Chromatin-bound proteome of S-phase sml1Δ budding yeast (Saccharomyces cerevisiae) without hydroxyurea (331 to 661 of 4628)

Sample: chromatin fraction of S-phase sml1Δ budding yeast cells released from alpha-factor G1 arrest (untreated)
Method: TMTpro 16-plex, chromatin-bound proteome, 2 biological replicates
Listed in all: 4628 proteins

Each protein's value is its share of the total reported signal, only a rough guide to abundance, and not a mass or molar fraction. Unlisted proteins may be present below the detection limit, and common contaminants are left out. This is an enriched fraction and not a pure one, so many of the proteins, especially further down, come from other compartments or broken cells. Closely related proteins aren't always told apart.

rank,gene,name,abundance (ppm),annotated in
331,UTP13,U3 small nucleolar RNA-associated protein 13,650,nucleus and nucleolus
332,RPL20B,Large ribosomal subunit protein eL20B,650,cytoplasm
333,YLR278C,Uncharacterized transcriptional regulatory protein YLR278C,650,nucleus
334,TIF4632,Eukaryotic initiation factor 4F subunit p130,650,cytoplasm
335,OLA1,Obg-like ATPase 1,650,cytoplasm
336,RPC82,DNA-directed RNA polymerase III subunit RPC3,650,cytoplasm and nucleus
337,TAF4,Transcription initiation factor TFIID subunit 4,650,nucleus
338,SPT15,TATA-box-binding protein,650,nucleus
339,RPC40,DNA-directed RNA polymerases I and III subunit RPAC1,640,nucleus and nucleolus
340,CCT8,T-complex protein 1 subunit theta,640,cytoplasm
341,TAF7,Transcription initiation factor TFIID subunit 7,640,nucleus
342,TAF6,SAGA complex/transcription factor TFIID complex subunit TAF6,640,nucleus and cytoplasm
343,ROK1,ATP-dependent RNA helicase ROK1,640,nucleus and nucleolus
344,ADE6,Phosphoribosylformylglycinamidine synthase,640,cytoplasm
345,ALD6,"Magnesium-activated aldehyde dehydrogenase, cytosolic",640,cytoplasm
346,RPL6A,Large ribosomal subunit protein eL6A,640,cytoplasm
347,HIS4,Histidine biosynthesis trifunctional protein,640,
348,ENP1,Essential nuclear protein 1,640,cytoplasm and nucleus
349,FUN12,Eukaryotic translation initiation factor 5B,640,cytoplasm
350,RPS20,Small ribosomal subunit protein uS10,630,cytoplasm
351,GCD11,Eukaryotic translation initiation factor 2 subunit gamma,630,cytoplasm and cytosol
352,ARB1,ABC transporter ATP-binding protein ARB1,630,cytoplasm and nucleus
353,SGD1,Suppressor of glycerol defect protein 1,630,nucleus and nucleolus
354,POL5,rDNA transcriptional regulator POL5,630,nucleus and nucleolus
355,UTP5,U3 small nucleolar RNA-associated protein 5,630,nucleus and nucleolus
356,KAR2,Endoplasmic reticulum chaperone BiP,630,endoplasmic reticulum
357,PUS1,tRNA pseudouridine synthase 1,630,nucleus
358,UBR1,E3 ubiquitin-protein ligase UBR1,620,
359,DUS3,tRNA-dihydrouridine(47) synthase [NAD(P)(+)],620,cytoplasm and nucleus
360,HCA4,ATP-dependent RNA helicase HCA4,620,nucleus and nucleolus
361,BRF1,Transcription factor IIIB 70 kDa subunit,620,nucleus
362,RPN2,26S proteasome regulatory subunit RPN2,620,
363,RPL32,Large ribosomal subunit protein eL32,620,cytoplasm
364,FRS2,Phenylalanine--tRNA ligase alpha subunit,620,cytoplasm
365,RPS25A,Small ribosomal subunit protein eS25A,620,cytoplasm
366,SNQ2,Protein SNQ2,610,membrane
367,HPR1,THO complex subunit HPR1,610,nucleus
368,RNR4,Ribonucleoside-diphosphate reductase small chain 2,610,nucleus
369,RPO41,"DNA-directed RNA polymerase, mitochondrial",610,mitochondrion
370,NOG1,Nucleolar GTP-binding protein 1,610,nucleus and nucleolus
371,TFC1,Transcription factor tau 95 kDa subunit,610,nucleus
372,RAD16,DNA repair protein RAD16,610,nucleus
373,NAB6,RNA-binding protein NAB6,610,cytoplasm
374,EAF1,Chromatin modification-related protein EAF1,610,nucleus
375,GIN4,Serine/threonine-protein kinase GIN4,600,cytoplasm and bud neck
376,NEW1,[NU+] prion formation protein 1,600,cytoplasm and nucleus
377,BDP1,Transcription factor TFIIIB component B'',600,nucleus
378,PDR1,Transcription factor PDR1,600,nucleus
379,NSR1,Nuclear localization sequence-binding protein,600,nucleus and nucleolus
380,THO2,THO complex subunit 2,600,nucleus
381,RLP7,Ribosome biogenesis protein RLP7,600,nucleus and nucleolus
382,GDH1,NADP-specific glutamate dehydrogenase 1,600,
383,STU2,Protein STU2,600,cytoplasm and cytoskeleton
384,CRM1,Exportin-1,590,nucleus and cytoplasm
385,TCB3,Tricalbin-3,590,cell membrane and endoplasmic reticulum
386,VTC4,Vacuolar transporter chaperone complex subunit 4,590,vacuole and cytoplasm
387,POL3,DNA polymerase delta catalytic subunit,590,nucleus
388,TIF4631,Eukaryotic initiation factor 4F subunit p150,590,cytoplasm and p-body
389,NUP116,Nucleoporin NUP116/NSP116,590,nucleus and nuclear pore complex
390,NTH1,Cytosolic neutral trehalase,590,cytoplasm
391,RPL9B,Large ribosomal subunit protein uL6B,590,cytoplasm
392,HTZ1,Histone H2A.Z,590,nucleus and chromosome
393,DBP7,ATP-dependent RNA helicase DBP7,590,nucleus and nucleolus
394,ASK10,Activator of SKN7 protein 10,590,cytoplasm
395,LYS21,"Homocitrate synthase, mitochondrial",590,mitochondrion
396,RRM3,ATP-dependent DNA helicase RRM3,590,nucleus and chromosome
397,PTA1,Pre-tRNA-processing protein PTA1,590,nucleus
398,NOC4,Nucleolar complex protein 4,590,nucleus and nucleolus
399,CYS4,Cystathionine beta-synthase,590,
400,RAT1,5'-3' exoribonuclease 2,580,nucleus
401,GLN4,Glutamine--tRNA ligase,580,
402,TDA9,Probable transcription factor TDA9,580,nucleus
403,CBF2,Centromere DNA-binding protein complex CBF3 subunit A,580,nucleus and chromosome
404,DBP2,ATP-dependent RNA helicase DBP2,580,cytoplasm and nucleus
405,JJJ2,J protein JJJ2,580,cytoplasm and nucleus
406,OPI1,Transcriptional repressor OPI1,580,endoplasmic reticulum and nucleus
407,RRP8,25S rRNA (adenine(645)-N(1))-methyltransferase,570,nucleus and nucleolus
408,RRP6,Exosome complex exonuclease RRP6,570,nucleus and nucleolus
409,RRB1,Ribosome assembly protein RRB1,570,nucleus
410,ECM5,Protein ECM5,570,nucleus
411,SNU66,66 kDa U4/U6.U5 small nuclear ribonucleoprotein component,570,nucleus
412,CHS1,Chitin synthase 1,570,cell membrane
413,TRP5,Tryptophan synthase,570,
414,BAS1,Myb-like DNA-binding protein BAS1,570,nucleus
415,UBP3,Ubiquitin carboxyl-terminal hydrolase 3,570,
416,ENP2,Ribosome biogenesis protein ENP2,570,nucleus and nucleolus
417,PPR1,Pyrimidine pathway regulatory protein 1,570,nucleus
418,NOP2,25S rRNA (cytosine(2870)-C(5))-methyltransferase,570,nucleus and nucleolus
419,POL12,DNA polymerase alpha subunit B,560,nucleus
420,RIM1,"Single-stranded DNA-binding protein RIM1, mitochondrial",560,mitochondrion
421,MET17,Homocysteine/cysteine synthase,560,cytoplasm
422,FAA1,Long-chain-fatty-acid--CoA ligase 1,560,lipid droplet and cell membrane
423,ASF2,Anti-silencing protein 2,560,
424,NAM7,ATP-dependent helicase NAM7,560,cytoplasm
425,MLH1,DNA mismatch repair protein MLH1,560,nucleus
426,ERB1,Ribosome biogenesis protein ERB1,560,nucleus and nucleolus
427,LEU4,2-isopropylmalate synthase,560,cytoplasm and mitochondrion
428,MIS1,"C-1-tetrahydrofolate synthase, mitochondrial",560,mitochondrion
429,ADE3,"C-1-tetrahydrofolate synthase, cytoplasmic",560,cytoplasm and nucleus
430,SPF1,Endoplasmic reticulum transmembrane helix translocase,550,endoplasmic reticulum
431,RPL26B,Large ribosomal subunit protein uL24B,550,cytoplasm
432,HSP60,"Heat shock protein 60, mitochondrial",550,mitochondrion
433,ERG6,Sterol 24-C-methyltransferase ERG6,550,microsome and mitochondrion
434,NSI1,RNA polymerase I termination factor,540,nucleus and nucleolus
435,GAS3,"Probable 1,3-beta-glucanosyltransferase GAS3",540,secreted and cell wall
436,SMY2,Protein SMY2,540,cytoplasm
437,UTP9,U3 small nucleolar RNA-associated protein 9,540,nucleus and nucleolus
438,SFH1,Chromatin structure-remodeling complex subunit SFH1,540,nucleus
439,OSH3,Oxysterol-binding protein homolog 3,540,cytoplasm and endoplasmic reticulum
440,RPS0B,Small ribosomal subunit protein uS2B,540,cytoplasm
441,ACS2,Acetyl-coenzyme A synthetase 2,540,cytoplasm and nucleus
442,BRN1,Condensin complex subunit 2,540,nucleus and cytoplasm
443,CST6,ATF/CREB activator 2,530,nucleus
444,ARG7,"Arginine biosynthesis bifunctional protein ArgJ, mitochondrial",530,mitochondrion
445,APE2,"Aminopeptidase 2, mitochondrial",530,periplasm and cytoplasm
446,RFC1,Replication factor C subunit 1,530,nucleus
447,RCL1,rRNA processing protein RCL1,530,nucleus and nucleolus
448,NUP57,Nucleoporin NUP57,530,nucleus and nuclear pore complex
449,SHM2,"Serine hydroxymethyltransferase, cytosolic",530,cytoplasm
450,GRS1,"Glycine--tRNA ligase 1, mitochondrial",530,cytoplasm and mitochondrion
451,MKT1,Post-transcriptional regulator MKT1,530,cytoplasm and cytosol
452,NOP10,H/ACA ribonucleoprotein complex subunit NOP10,530,nucleus and nucleolus
453,TAF11,Transcription initiation factor TFIID subunit 11,530,nucleus
454,URA7,CTP synthase 1,530,
455,MES1,"Methionine--tRNA ligase, cytoplasmic",520,cytoplasm
456,RMT2,Protein arginine N-methyltransferase 2,520,cytoplasm and nucleus
457,RPL31A,Large ribosomal subunit protein eL31A,520,cytoplasm
458,YHR127W,Uncharacterized protein YHR127W,520,
459,IPI3,Pre-rRNA-processing protein IPI3,520,nucleus
460,RPL25,Large ribosomal subunit protein uL23,520,cytoplasm
461,UTP15,U3 small nucleolar RNA-associated protein 15,520,nucleus and nucleolus
462,TAF8,Transcription initiation factor TFIID subunit 8,510,nucleus
463,RPS7A,Small ribosomal subunit protein eS7A,510,cytoplasm and nucleus
464,IMP4,U3 small nucleolar ribonucleoprotein protein IMP4,510,nucleus and nucleolus
465,ARO8,Aromatic/aminoadipate aminotransferase 1,510,cytoplasm
466,SMC5,Structural maintenance of chromosomes protein 5,510,nucleus and chromosome
467,DLD3,D-2-hydroxyglutarate--pyruvate transhydrogenase DLD3,510,cytoplasm
468,RAD7,DNA repair protein RAD7,510,
469,TPI1,Triosephosphate isomerase,510,
470,RPS8B,Small ribosomal subunit protein eS8B,510,cytoplasm
471,YLR419W,Putative ATP-dependent RNA helicase YLR419W,510,cytoplasm
472,HXT7,High-affinity hexose transporter HXT7,510,membrane
473,NTO1,NuA3 HAT complex component NTO1,510,cytoplasm and nucleus
474,NGG1,SAGA complex subunit NGG1,510,nucleus
475,SEC18,Vesicular-fusion protein SEC18,500,cytoplasm
476,ATP1,"ATP synthase subunit alpha, mitochondrial",500,mitochondrion
477,BFR2,Protein BFR2,500,nucleus and nucleolus
478,RPS22B,Small ribosomal subunit protein uS8B,500,cytoplasm
479,CDC14,Tyrosine-protein phosphatase CDC14,500,nucleus and nucleolus
480,PET9,"ADP,ATP carrier protein 2",500,mitochondrion
481,EPL1,Enhancer of polycomb-like protein 1,500,nucleus
482,RRP3,ATP-dependent rRNA helicase RRP3,500,nucleus
483,LIA1,Deoxyhypusine hydroxylase,490,cytoplasm and nucleus
484,YCG1,Condensin complex subunit 3,490,nucleus and cytoplasm
485,SMC6,Structural maintenance of chromosomes protein 6,490,nucleus and chromosome
486,PRP8,Pre-mRNA-splicing factor 8,490,nucleus
487,COP1,Coatomer subunit alpha,490,cytoplasm and Golgi
488,DRS1,ATP-dependent RNA helicase DRS1,490,nucleus and nucleolus
489,TY1B-MR2,Transposon Ty1-MR2 Gag-Pol polyprotein,490,cytoplasm and nucleus
490,MET4,Transcriptional activator of sulfur metabolism MET4,490,nucleus
491,GUA1,GMP synthase [glutamine-hydrolyzing],490,cytoplasm and cytosol
492,ESF1,Pre-rRNA-processing protein ESF1,490,nucleus and nucleolus
493,DBP6,ATP-dependent RNA helicase DBP6,490,nucleus and nucleolus
494,ESC1,Silent chromatin protein ESC1,490,nucleus
495,HOS4,Protein HOS4,490,
496,IMP3,U3 small nucleolar ribonucleoprotein protein IMP3,490,nucleus and nucleolus
497,NDC80,Kinetochore protein NDC80,490,nucleus and chromosome
498,NUP133,Nucleoporin NUP133,490,nucleus and nuclear pore complex
499,HXK2,Hexokinase-2,490,
500,YGL117W,Uncharacterized protein YGL117W,480,
501,NHP10,Non-histone protein 10,480,nucleus
502,HSF1,Heat shock transcription factor,480,nucleus
503,GIP4,GLC7-interacting protein 4,480,cytoplasm
504,RPN1,26S proteasome regulatory subunit RPN1,480,
505,PIF1,ATP-dependent DNA helicase PIF1,480,nucleus and nucleolus
506,RPB10,"DNA-directed RNA polymerases I, II, and III subunit RPABC5",480,nucleus and nucleolus
507,NUP82,Nucleoporin NUP82,480,nucleus and nuclear pore complex
508,ASG1,Activator of stress genes 1,480,nucleus
509,CRZ1,Transcriptional regulator CRZ1,470,nucleus and cytoplasm
510,MRN1,RNA-binding protein MRN1,470,cytoplasm
511,RPA34,DNA-directed RNA polymerase I subunit RPA34,470,nucleus and nucleolus
512,BUD6,Bud site selection protein 6,470,
513,SLH1,RQC trigger complex helicase SLH1,470,cytoplasm and cytosol
514,SIN4,Mediator of RNA polymerase II transcription subunit 16,470,nucleus
515,CCT4,T-complex protein 1 subunit delta,470,cytoplasm
516,BUD22,Bud site selection protein 22,470,nucleus
517,VPH1,"V-type proton ATPase subunit a, vacuolar isoform",470,vacuole
518,UGA3,Transcriptional activator protein UGA3,470,nucleus
519,CKA2,Casein kinase II subunit alpha',470,
520,MUD2,Splicing factor MUD2,460,
521,SEC21,Coatomer subunit gamma,460,cytoplasm and Golgi
522,PRP22,Pre-mRNA-splicing factor ATP-dependent RNA helicase PRP22,460,nucleus
523,SNU71,U1 small nuclear ribonucleoprotein component SNU71,460,cytoplasm and nucleus
524,TOR2,Serine/threonine-protein kinase TOR2,460,cell membrane and vacuole
525,FAA4,Long-chain-fatty-acid--CoA ligase 4,460,lipid droplet
526,SPB4,ATP-dependent rRNA helicase SPB4,460,nucleus and nucleolus
527,CCT2,T-complex protein 1 subunit beta,460,cytoplasm
528,SSZ1,Ribosome-associated complex subunit SSZ1,460,cytoplasm
529,RPL21A,Large ribosomal subunit protein eL21A,460,cytoplasm
530,SRS2,ATP-dependent DNA helicase SRS2,460,nucleus
531,RPC53,DNA-directed RNA polymerase III subunit RPC4,460,nucleus
532,PSA1,Mannose-1-phosphate guanyltransferase,460,cytoplasm
533,BNI1,Protein BNI1,460,cell membrane and cell projection
534,RDH54,DNA repair and recombination protein RDH54,460,nucleus
535,SEC26,Coatomer subunit beta,460,cytoplasm and Golgi
536,YBR056W,Uncharacterized glycosyl hydrolase YBR056W,460,mitochondrion
537,YOR1,Oligomycin resistance ATP-dependent permease YOR1,460,cell membrane
538,UBA1,Ubiquitin-activating enzyme E1 1,450,cytoplasm and nucleus
539,SIS1,Protein SIS1,450,cytoplasm and nucleus
540,AFR1,Protein AFR1,450,
541,MCD1,Sister chromatid cohesion protein 1,450,nucleus and chromosome
542,DBP10,ATP-dependent RNA helicase DBP10,450,nucleus and nucleolus
543,SSD1,Protein SSD1,450,
544,RPD3,Histone deacetylase RPD3,450,cytoplasm and nucleus
545,RAD50,DNA repair protein RAD50,450,nucleus and chromosome
546,PBP1,PAB1-binding protein 1,450,cytoplasm and nucleus
547,PHO81,Phosphate system positive regulatory protein PHO81,450,cytoplasm and nucleus
548,NDC1,Nucleoporin NDC1,450,nucleus and nuclear pore complex
549,ACF2,"Glucan endo-1,3-beta-D-glucosidase 2",450,cytoplasm
550,VTC3,Vacuolar transporter chaperone 3 complex subunit 3,450,vacuole and cytoplasm
551,IDH2,"Isocitrate dehydrogenase [NAD] subunit 2, mitochondrial",440,mitochondrion
552,TCB1,Tricalbin-1,440,cell membrane and endoplasmic reticulum
553,ECM29,Proteasome component ECM29,440,cytoplasm and nucleus
554,RPS10A,Small ribosomal subunit protein eS10A,440,cytoplasm
555,IMD2,Inosine-5'-monophosphate dehydrogenase 2,440,cytoplasm
556,CYS3,Cystathionine gamma-lyase,440,cytoplasm
557,MYO4,Myosin-4,440,bud
558,ILV1,"Threonine dehydratase, mitochondrial",440,mitochondrion
559,SGF73,SAGA complex subunit SGF73,440,nucleus and cytoplasm
560,STM1,Suppressor protein STM1,440,cytoplasm and nucleus
561,SBP1,Single-stranded nucleic acid-binding protein,440,cytoplasm and nucleus
562,DBP5,ATP-dependent RNA helicase DBP5,440,cytoplasm and nucleus
563,GBP2,Serine/arginine (SR)-type shuttling mRNA binding protein GBP2,440,cytoplasm and nucleus
564,GCN20,Protein GCN20,440,
565,TFC6,Transcription factor tau 91 kDa subunit,430,nucleus
566,BRE1,E3 ubiquitin-protein ligase BRE1,430,nucleus
567,NAT1,N-terminal acetyltransferase A complex subunit NAT1,430,cytoplasm
568,MET10,Sulfite reductase [NADPH] flavoprotein component,430,
569,PRP40,Pre-mRNA-processing protein PRP40,430,nucleus
570,NMD2,Nonsense-mediated mRNA decay protein 2,430,cytoplasm
571,YBR238C,"RNA-binding protein RMD9-like, mitochondrial",430,mitochondrion
572,TEF4,Elongation factor 1-gamma 2,430,cytoplasm
573,BRO1,Vacuolar-sorting protein BRO1,430,cytoplasm and endosome
574,YGR250C,Uncharacterized RNA-binding protein YGR250C,430,
575,HIR1,Protein HIR1,430,nucleus and chromosome
576,SPB1,27S pre-rRNA (guanosine(2922)-2'-O)-methyltransferase,430,nucleus and nucleolus
577,SUB2,ATP-dependent RNA helicase SUB2,430,nucleus
578,YNL247W,Cysteine--tRNA ligase,430,
579,PDA1,"Pyruvate dehydrogenase E1 component subunit alpha, mitochondrial",430,mitochondrion
580,ERG13,Hydroxymethylglutaryl-CoA synthase,430,
581,ARG4,Argininosuccinate lyase,430,
582,VMA13,V-type proton ATPase subunit H,430,vacuole
583,RPL13B,Large ribosomal subunit protein eL13B,420,cytoplasm
584,BEM1,Bud emergence protein 1,420,cytoplasm and cytoskeleton
585,KOG1,Target of rapamycin complex 1 subunit KOG1,420,cell membrane and vacuole
586,VPS71,Vacuolar protein sorting-associated protein 71,420,nucleus
587,HIR2,Protein HIR2,420,nucleus and chromosome
588,RPL35B,Large ribosomal subunit protein uL29B,420,cytoplasm
589,SRP68,Signal recognition particle subunit SRP68,420,cytoplasm and nucleus
590,CDC3,Cell division control protein 3,420,membrane and bud neck
591,LTE1,Guanine nucleotide exchange factor LTE1,420,cytoplasm and bud
592,LEU3,Regulatory protein LEU3,420,nucleus
593,FPR3,Peptidyl-prolyl cis-trans isomerase,420,nucleus and nucleolus
594,SSA2,Heat shock protein SSA2,420,cytoplasm and secreted
595,STE12,Protein STE12,420,nucleus
596,IES6,Chromatin-remodeling complex subunit IES6,420,nucleus
597,GCN5,Histone acetyltransferase GCN5,420,nucleus and cytoplasm
598,RRP1,Ribosomal RNA-processing protein 1,420,nucleus and nucleolus
599,FAR1,Cyclin-dependent kinase inhibitor FAR1,410,
600,RRP7,Ribosomal RNA-processing protein 7,410,nucleus and nucleolus
601,RPS12,Small ribosomal subunit protein eS12,410,cytoplasm
602,ACO2,"Homocitrate dehydratase, mitochondrial",410,mitochondrion
603,BLM10,Proteasome activator BLM10,410,nucleus and cytoplasm
604,PAF1,RNA polymerase II-associated protein 1,410,nucleus and nucleoplasm
605,EAF3,Chromatin modification-related protein EAF3,410,nucleus
606,MCM10,Minichromosome maintenance protein 10,410,nucleus
607,VTC2,Vacuolar transporter chaperone complex subunit 2,410,vacuole and cytoplasm
608,EMW1,Essential for maintenance of the cell wall protein 1,410,cytoplasm and nucleus
609,RLI1,Translation initiation factor RLI1,410,cytoplasm and nucleus
610,MEC1,Serine/threonine-protein kinase MEC1,410,nucleus
611,TRP2,Anthranilate synthase component 1,410,
612,RPL38,Large ribosomal subunit protein eL38,410,cytoplasm
613,ARC1,tRNA-aminoacylation cofactor ARC1,410,cytoplasm
614,TAF14,Transcription initiation factor TFIID subunit 14,410,nucleus
615,NUP84,Nucleoporin NUP84,410,nucleus and nuclear pore complex
616,SSL1,General transcription and DNA repair factor IIH subunit SSL1,410,nucleus
617,MRT4,Ribosome assembly factor MRT4,410,nucleus and nucleolus
618,HSP42,Heat shock protein 42,410,
619,RTF1,RNA polymerase-associated protein RTF1,410,nucleus and nucleoplasm
620,UFD4,Ubiquitin fusion degradation protein 4,410,
621,TOF2,Topoisomerase 1-associated factor 2,400,nucleus
622,PDR12,ATP-dependent permease PDR12,400,cell membrane
623,IXR1,Intrastrand cross-link recognition protein,400,nucleus
624,DNF2,Phospholipid-transporting ATPase DNF2,400,cell membrane
625,STT4,Phosphatidylinositol 4-kinase STT4,400,
626,OLE1,Acyl-CoA desaturase 1,400,endoplasmic reticulum
627,TRP3,Multifunctional tryptophan biosynthesis protein,400,
628,GPH1,Glycogen phosphorylase,400,cytoplasm and cytosol
629,MPH1,ATP-dependent DNA helicase MPH1,400,nucleus
630,RPS15,Small ribosomal subunit protein uS19,400,cytoplasm
631,RTT106,Histone chaperone RTT106,400,nucleus and chromosome
632,ECM32,Putative ATP-dependent RNA helicase ECM32,400,cytoplasm
633,DBP9,ATP-dependent RNA helicase DBP9,400,nucleus and nucleolus
634,KGD1,"2-oxoglutarate dehydrogenase, mitochondrial",400,mitochondrion
635,TCB2,Tricalbin-2,400,cell membrane and endoplasmic reticulum
636,RPT4,26S proteasome subunit RPT4,400,
637,FTR1,Plasma membrane iron permease,400,membrane
638,PSE1,Importin subunit beta-3,400,cytoplasm and nucleus
639,UTP11,U3 small nucleolar RNA-associated protein 11,400,nucleus and nucleolus
640,MDH3,"Malate dehydrogenase, peroxisomal",400,peroxisome
641,GPP1,Glycerol-1-phosphate phosphohydrolase 1,400,cytoplasm and nucleus
642,YCP4,Flavoprotein-like protein YCP4,400,cytoplasm and membrane raft
643,GGA1,ADP-ribosylation factor-binding protein GGA1,390,Golgi
644,RAD3,General transcription and DNA repair factor IIH helicase subunit XPD/RAD3,390,nucleus
645,IML2,Inclusion body clearance protein IML2,390,cytoplasm and nucleus
646,ATP2,"ATP synthase subunit beta, mitochondrial",390,mitochondrion
647,MGM101,Mitochondrial genome maintenance protein MGM101,390,mitochondrion
648,ZUO1,Zuotin,390,cytoplasm
649,CFT1,Protein CFT1,390,nucleus
650,PAT1,Deadenylation-dependent mRNA-decapping factor PAT1,390,cytoplasm and nucleus
651,SKI2,Antiviral helicase SKI2,390,cytoplasm
652,ENO1,(P00924) Enolase 1,390,
653,CDC24,Cell division control protein 24,390,
654,MBF1,Multiprotein-bridging factor 1,390,cytoplasm and nucleus
655,SKN7,Transcription factor SKN7,390,nucleus
656,UTP18,U3 small nucleolar RNA-associated protein 18,390,nucleus and nucleolus
657,RRN6,RNA polymerase I-specific transcription initiation factor RRN6,390,cytoplasm and nucleus
658,NUT1,Mediator of RNA polymerase II transcription subunit 5,390,nucleus
659,MYO5,Myosin-5,390,cytoplasm and cytoskeleton
660,TOD6,Transcriptional regulatory protein TOD6,390,cytoplasm and nucleus
661,PUF3,mRNA-binding protein PUF3,390,mitochondrion and cytoplasm